Retnla Resistin-like alpha in Mus musculus [Q9EP95]

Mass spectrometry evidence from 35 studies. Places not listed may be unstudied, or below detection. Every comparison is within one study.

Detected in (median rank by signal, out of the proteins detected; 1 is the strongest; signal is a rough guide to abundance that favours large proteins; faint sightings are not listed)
  bronchoalveolar lavage fluid  rank 51 of 690 (4 studies, 23 to 1400)
  urine  rank 48 of 600 (6 studies, 21 to 160)
  blood serum  rank 370 of 950 (2 studies, 340 to 390)
  peritoneal macrophages  rank 1500 of 6800 (1 study)
  blood plasma  rank 660 of 1100 (3 studies, 430 to 670)
  subcutaneous white adipose tissue  rank 2300 of 6900 (2 studies, 1600 to 3100)
  lung  rank 2700 of 7300 (4 studies, 420 to 3800)
  epididymal white adipose tissue  rank 2900 of 6100 (2 studies, 2700 to 3000)
  adipose tissue  rank 3300 of 6500 (1 study)
  alveolar type 2 cells  rank 2600 of 3700 (1 study)
  subcutaneous adipose tissue  rank 3700 of 6200 (2 studies, 1500 to 6000)
  sciatic nerve  rank 4100 of 6700 (2 studies, 4000 to 4300)

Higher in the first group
  bronchoalveolar lavage fluid of mice after intratracheal instillation | carbon black (162 µg, day 1) vs vehicle control | 5.3× (n=3)
  bronchoalveolar lavage fluid of mice after intratracheal instillation | carbon black (162 µg, day 3) vs vehicle control | 4.4× (n=3)
  bronchoalveolar lavage fluid of mice | LPS (48 h) vs unchallenged, wild type mice | 4.3×
  bronchoalveolar lavage fluid of mice | LPS (48 h) vs unchallenged, mannose receptor knockout mice | 8.5×
  duodenum of adult MCPT5WT x ST2f/f littermate control mice | Hpb infection (day 14) vs naive, in control mice | quantified only in Control infected (n=4)
  duodenum of adult MCPT5Cre x ST2f/f mast cell ST2 conditional knockout mice | Hpb infection (day 14) vs naive, in mast cell ST2 cKO mice | quantified only in cKO infected (n=4)
  inguinal white adipose tissue of adult male C57BL/6J mice | high-fat diet-induced obesity vs chow-fed control | 3.8× (n=5)
  lungs of adult mice with doxycycline-inducible Nedd4-2 deletion in lung epithelial cells and littermate controls | Nedd4-2 conditional knockout vs control, both on vehicle food | quantified only in knockout (n=8)
  lung of adult C57BL/6J mice | bleomycin (21 days) vs PBS, in wild type | 3× (n=3)
  sciatic nerve of C57BL/6J mice | 14-week-old vs 4-week-old females | 2.5× (n=3)
  urine of mice | IL-33 (day 19) vs PBS | 10× (n=3)
  visceral white adipose tissue of adult male C57BL/6 mice | high-fat diet in low responders vs control diet | 3.5× (n=6)

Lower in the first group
  small-protein-enriched blood plasma of male C57BL/6J mice | cold (5 °C) vs thermoneutral (30 °C), 3 weeks | 2.8× (n=8)
  lung of adult C57BL/6J mice | Adh5 knockout vs wild type, both bleomycin-treated | 1.4× (n=3)
  sciatic nerve of 12-week-old male mice | spared nerve injury vs sham surgery, 7 days after | 5.6× (n=6)